Mrps12, Small ribosomal subunit protein uS12m in Mus musculus

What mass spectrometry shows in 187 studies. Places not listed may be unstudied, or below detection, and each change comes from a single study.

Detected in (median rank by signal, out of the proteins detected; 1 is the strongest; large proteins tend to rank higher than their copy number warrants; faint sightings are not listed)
colon epithelium (Mus musculus with Citrobacter rodentium)  rank 1800 of 6300 (1 study)
spinal cord stem cell cultures  rank 2000 of 7700 (1 study)
Neuro-2a cells  rank 2000 of 7200 (2 studies, 1500 to 2500)
hepatocytes  rank 2000 of 7100 (2 studies, 1700 to 2300)
primary neurons  rank 2400 of 9200 (1 study)
hematopoietic progenitor cells  rank 2100 of 6600 (1 study)
kidney tubules  rank 2100 of 6600 (1 study)
liver-recruited macrophages  rank 1800 of 4600 (1 study)
cardiomyocytes  rank 2300 of 5800 (2 studies, 1900 to 2800)
colon epithelial cells  rank 2300 of 5800 (2 studies, 2100 to 2500)
right ventricle  rank 2200 of 5000 (2 studies, 2100 to 2400)
neural progenitor cells  rank 2500 of 6300 (1 study)
B16-F10 cells  rank 2800 of 7400 (1 study)
heart left ventricle  rank 2000 of 3500 (2 studies, 1600 to 2300)
left ventricle  rank 2300 of 4900 (3 studies, 2300 to 2600)
pancreatic cancer cells  rank 2800 of 7100 (1 study)
kidney  rank 2700 of 6600 (9 studies, middle half 2200 to 3200)
intestinal epithelial cells  rank 2900 of 7300 (1 study)
bone marrow inflammatory monocytes  rank 2800 of 6700 (1 study)
immortalized bone marrow-derived macrophages  rank 2600 of 5700 (2 studies, 1900 to 3300)
small intestine epithelium  rank 2400 of 4900 (1 study)
small cell lung cancer cells  rank 2600 of 5700 (1 study)
primary myoblasts  rank 2500 of 5000 (2 studies, 2400 to 2600)
Y1 cells  rank 2100 of 3400 (1 study)
GT1-7 cells  rank 2200 of 3700 (1 study)
brown adipose tissue  rank 2600 of 5300 (6 studies, 1400 to 3300)
colon (Mus musculus with Citrobacter rodentium)  rank 2500 of 4700 (1 study)
adipose tissue  rank 3000 of 6500 (1 study)
BV-2 cells  rank 3000 of 6200 (3 studies, 930 to 3400)
pancreatic cancer organoids  rank 2700 of 5100 (1 study)
heart  rank 2600 of 4600 (12 studies, middle half 1700 to 2900)
liver  rank 3100 of 6000 (33 studies, middle half 2400 to 3800)
RAW264.7 cells  rank 3000 of 5300 (3 studies, 1700 to 3800)
MEF cells  rank 2900 of 5100 (1 study)
visceral adipose tissue  rank 3900 of 8700 (1 study)
hippocampal neurons  rank 3700 of 8000 (1 study)
mast cells  rank 3400 of 6600 (1 study)
N9 microglia  rank 3300 of 6300 (1 study)
cancer-associated fibroblasts  rank 3100 of 5500 (1 study)
CD8+ T cells  rank 3500 of 6800 (6 studies, 2200 to 4400)
pancreas  rank 3800 of 7900 (1 study)
subcutaneous adipose tissue  rank 4000 of 8700 (1 study)
cortical neurons  rank 3300 of 6000 (1 study)
soleus muscle  rank 2900 of 4700 (2 studies, 2700 to 3200)
left atrium  rank 3100 of 5300 (2 studies, 3000 to 3300)
embryonic fibroblasts  rank 3600 of 6900 (8 studies, middle half 2900 to 4400)
gastrocnemius muscle  rank 3000 of 4700 (2 studies, 2300 to 3600)
anterior presomitic mesoderm  rank 3800 of 7500 (1 study)
NSC-34 cells  rank 3500 of 6300 (1 study)
hepatoma cells  rank 4100 of 8600 (1 study)
posterior presomitic mesoderm  rank 3800 of 7400 (1 study)
gastric epithelial cells  rank 3000 of 4400 (1 study)
cardiac outflow tract  rank 3600 of 6200 (1 study)
quadriceps muscle  rank 3100 of 4700 (2 studies, 2500 to 3700)
J774A.1 cells  rank 3500 of 5900 (1 study)
hypothalamus  rank 3600 of 6300 (1 study)
somites  rank 4000 of 7500 (1 study)
hippocampus  rank 4000 of 7500 (2 studies, 3900 to 4100)
CD4+ T cells  rank 3900 of 7200 (4 studies, 2600 to 4500)
intestinal organoids  rank 3400 of 5300 (2 studies, 3000 to 3800)
Th2 cells  rank 4000 of 7100 (1 study)
right atrium  rank 3500 of 5500 (2 studies, 3300 to 3700)
cytotoxic T cells  rank 3700 of 6000 (1 study)
dorsal root ganglion  rank 4500 of 8800 (2 studies, 4300 to 4600)
muscle stem cells  rank 4000 of 6900 (1 study)
C2C12 cells  rank 4100 of 7200 (1 study)
brain  rank 4400 of 8000 (4 studies, 2500 to 6300)
prefrontal cortex  rank 3500 of 5100 (1 study)
spleen  rank 4300 of 7600 (2 studies, 3400 to 5200)
diaphragm  rank 3900 of 6100 (1 study)
cerebellum  rank 3900 of 6000 (1 study)
embryonic stem cells  rank 3800 of 5800 (6 studies, 590 to 5100)
MutuDC cells  rank 4000 of 6400 (1 study)
small intestine  rank 4100 of 6900 (1 study)
cultured microglia  rank 4200 of 7000 (1 study)
IMG microglial cells  rank 4400 of 7700 (2 studies, 3900 to 4900)
lymph node T cells  rank 4300 of 7000 (1 study)
colon  rank 4800 of 8800 (3 studies, 3500 to 7000)
intestine  rank 4500 of 7600 (3 studies, 2200 to 5500)
bone marrow-derived macrophages  rank 4600 of 7800 (1 study)
Hepa 1-6 cells  rank 4600 of 7800 (1 study)
T cells  rank 4500 of 7400 (1 study)
lung  rank 5200 of 9400 (2 studies, 4200 to 6100)
cerebral cortex  rank 4500 of 7000 (3 studies, 4400 to 4600)
E0771 cells  rank 4200 of 6000 (1 study)
NIH-3T3 cells  rank 4500 of 6800 (1 study)
blood progenitor cells  rank 5000 of 8300 (1 study)
spinal cord macrophages  rank 5100 of 8400 (1 study)
ML-1 cells  rank 4700 of 7000 (1 study)
microglia  rank 5200 of 8300 (2 studies, 4100 to 6400)
thoracic aorta  rank 5100 of 7900 (1 study)
spermatogonia  rank 4900 of 7300 (1 study)
stomach  rank 5200 of 7700 (1 study)
pancreatic islets  rank 5500 of 8500 (2 studies, 5200 to 5800)
thymus  rank 5500 of 8000 (1 study)

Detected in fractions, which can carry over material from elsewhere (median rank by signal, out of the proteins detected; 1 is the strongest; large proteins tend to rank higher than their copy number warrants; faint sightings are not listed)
heart, mitochondria  rank 500 of 3000 (1 study)
liver, mitochondria  rank 410 of 1400 (1 study)
brown adipocytes, mitochondria  rank 780 of 3200 (1 study)
heart, decellularized extracellular matrix  rank 720 of 2600 (1 study)
kidney, nuclear extract  rank 1300 of 7200 (1 study)

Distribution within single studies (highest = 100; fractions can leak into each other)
right ventricle 100, left ventricle 88, left atrium 50, right atrium 37
blastocyst 100, 8-cell embryo 25, 4-cell embryo 25, late 2-cell embryo 24, down to morula 14
kidney 100, liver 92, brain 51
fractions of 4T1 cells: motile vesicles 100, blebbisomes 55, 2800 g pellet 20, large extracellular vesicles 8, down to small extracellular vesicles 1

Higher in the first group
LPS + IL-4 stimulation vs naive — primary B cells from mouse lymph nodes, activated in culture — 5.3x (n=3)
LPS and IL-4 (24 h) vs naive — CD19+ B cells sorted from lymph nodes of adult C57BL/6 mice — 2.3x (n=3)
anti-CD40 + IL-4 (40 h) vs naive — B cells purified from lymph nodes of adult C57BL/6 mice — 2.8x (n=3)
anti-IgM (40 h) vs naive — B cells purified from lymph nodes of adult C57BL/6 mice — 2.6x (n=3)
anti-IgM + anti-CD40 (40 h) vs naive — B cells purified from lymph nodes of adult C57BL/6 mice — 3.6x (n=3)
anti-IgM + anti-CD40 + IL-4 (40 h) vs naive — B cells purified from lymph nodes of adult C57BL/6 mice — 3.3x (n=3)
anti-IgM + IL-4 (40 h) vs naive — B cells purified from lymph nodes of adult C57BL/6 mice — 2.6x (n=3)
CD3/CD28 activation for 48 h vs non-stimulated, empty vector — primary CD4+ T cells from mice transduced with an empty vector — 1.6x (n=4)
DSS colitis day 38 vs healthy — decellularized extracellular matrix of colon from mice — 1.9x (n=5)
DSS colitis day 80 vs healthy — decellularized extracellular matrix of colon from mice — 2.8x (n=5)
Yamanaka factor induction (i4F-NES) vs control — cortex of E15.5 mouse embryos — 1.7x (n=4)
Lrpprc knockout vs control at 7 weeks of age — Percoll-purified mitochondria from hearts of mice — 1.6x (n=4)
cardiomyocyte Rhot1/2 knockout vs control, at 4 weeks of age — left ventricular heart tissue of mice with cardiomyocyte-selective Rhot1/2 deletion or controls — 1.3x (n=6)
4 weeks vs 1 week of age — kidney of C57BL/6J mice — 1.6x (n=10)
liver-specific Lonp1 knockout vs wild type — liver of mice — 1.9x (n=3)
Ndufs4 knockout vs non-targeting control — allograft tumors of mouse melanoma cells grown in C57BL/6 mice — 1.7x (n=4)
cold (5 °C) vs thermoneutral (30 °C), 3 weeks — subcutaneous white adipose tissue of male C57BL/6J mice — 3.2x (n=5)

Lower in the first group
Compound 27 Elovl1 inhibitor (7 days) vs vehicle — membrane fraction of bone marrow cells from INR leukemic mice co-cultured with bone marrow endothelial cells — 1.6x (n=3)
Usp30 knockout vs wild type, IL-2 maintained — in vitro activated cytotoxic T lymphocytes from mouse, maintained in IL-2 — 18x (n=4)
Usp30 knockout vs wild type, both restimulated with anti-CD3 for 4.5 h — in vitro activated cytotoxic T lymphocytes from mouse, maintained in IL-2 — 14x (n=4)
Usp30 knockout vs wild type, both restimulated with anti-CD3 for 4.5 h plus cycloheximide — in vitro activated cytotoxic T lymphocytes from mouse, maintained in IL-2 — 17x (n=4)
2iL to serum/LIF for 7 days vs 2iL — mouse E14Tg2a embryonic stem cells — 2x (n=3)
sepsis-associated acute kidney injury vs sepsis without kidney injury, both 24 h after LPS — kidney of adult male C57BL/6 mice — 2.4x (n=6)
DEN-induced tumor vs saline-treated liver — mitochondria isolated from liver of adult C3H/HeJ mice — 3.2x (n=8)
DEN-induced tumor vs nontumor tissue of DEN-treated mice — mitochondria isolated from liver of adult C3H/HeJ mice — 4.8x (n=9)
IMT vs vehicle, both on a chow diet — ultrapure mitochondria isolated from liver of adult male C57BL/6N mice on a chow diet — 4.7x (n=3)
IMT vs vehicle, both on a high-fat diet — ultrapure mitochondria isolated from liver of adult male C57BL/6N mice on a high-fat diet — 3.2x (n=3)
IgE and IL-33 vs untreated — cultured primary mouse mast cells — 1.7x (n=4)
IgE, IL-4 and IL-33 vs untreated — cultured primary mouse mast cells — 1.9x (n=4)
Pkp2 conditional knockout vs control — right ventricle of mice — 1.4x (n=5)
CAG-TFAM overexpression vs control — skeletal muscle of C57BL/6N mice — 4.3x (n=4)

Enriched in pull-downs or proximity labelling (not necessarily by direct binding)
FAM134B1/FAM134B2 complex pull-down vs uninduced control — BiCAP GFP-trap pull-downs of FAM134B1-Venus fragment complexes from C2C12 myotubes — 2.6x (n=4)

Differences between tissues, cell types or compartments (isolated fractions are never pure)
MoVes vs small EVs — extracellular vesicles from mouse 4T1 breast cancer cells — 99x higher (n=3)
MoVes vs large EVs — extracellular vesicles from mouse 4T1 breast cancer cells — 11x higher (n=3)
kidney vs brain — Mus musculus — 1.9x higher (n=2)
kidney vs liver, ZT4 — Mus musculus nuclear extract — 2x higher (n=3)
left atrium vs left ventricle — heart tissue of mice — 1.6x lower (n=3)
liver vs brain — Mus musculus — 1.8x higher (n=2)
lung vs liver, ZT7 — Mus musculus nuclear extract — 3.5x lower (n=3)
lung vs liver, ZT10 — Mus musculus nuclear extract — 3.7x lower (n=3)
right atrium vs right ventricle — heart tissue of mice — 2.7x lower (n=3)